**Red leaf lettuce leaf metabolites after one day of green (524 nm) LED versus white fluorescent light**

Red leaf lettuce seedlings raised under white fluorescent light were given one day of either a narrow-band green LED peaking at 524 nm or continued white fluorescent light, both at 300 µmol/(m2 s). The third leaf was analysed by GC-TOF mass spectrometry. Green light penetrates deeper into leaves than blue or red but is weakly absorbed by chlorophyll and lacks the blue signal that promotes flavonoid synthesis.

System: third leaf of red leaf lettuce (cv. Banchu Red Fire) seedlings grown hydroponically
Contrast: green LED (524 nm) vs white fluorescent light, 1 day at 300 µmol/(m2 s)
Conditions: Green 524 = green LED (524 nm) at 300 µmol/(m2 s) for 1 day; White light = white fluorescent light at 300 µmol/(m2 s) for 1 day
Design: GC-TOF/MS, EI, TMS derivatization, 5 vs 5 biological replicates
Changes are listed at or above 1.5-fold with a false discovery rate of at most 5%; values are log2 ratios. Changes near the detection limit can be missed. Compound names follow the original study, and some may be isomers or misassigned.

Of 105 compounds compared, 12 were higher and 9 lower in “Green 524” than in “White light”.

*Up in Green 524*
Shikimic acid: +1.8, 5/5 agree
Aconitic acid: +1.6, 5/5 agree
Glyceric acid: +1.4, 5/5 agree
Nicotinic acid: +1.2, 5/5 agree
Fructose: +0.9, 5/5 agree
Histidine: +0.9, 5/5 agree
2-Oxoglutaric acid: +0.8, 5/5 agree
Tyrosine: +0.7, 5/5 agree
Serine: +0.7, 5/5 agree
Glycine: +0.7, 5/5 agree
Phenylalanine: +0.6, 5/5 agree
Methionine: +0.6, 5/5 agree

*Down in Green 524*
3-Caffeoylquinic acid: -1.7, 5/5 agree
Levoglucosan: -1.5, 5/5 agree
Quercetin: -1.3, 5/5 agree
Galacturonic acid: -0.9, 5/5 agree
Raffinose: -0.9, 5/5 agree
Fumaric acid: -0.8, 5/5 agree
Isocitric acid: -0.8, 5/5 agree
Citric acid: -0.8, 5/5 agree
Suberic acid: -0.7, 5/5 agree

Phenylpropanoid-derived phenolics drop, with 3-caffeoylquinic acid and quercetin among the largest decreases, while shikimic acid and the aromatic amino acids tyrosine and phenylalanine rise. This pattern fits reduced flux from the shikimate pathway into phenylpropanoids. Citric, isocitric and fumaric acids decrease while 2-oxoglutaric and aconitic acids rise, pointing to a shift within the TCA cycle.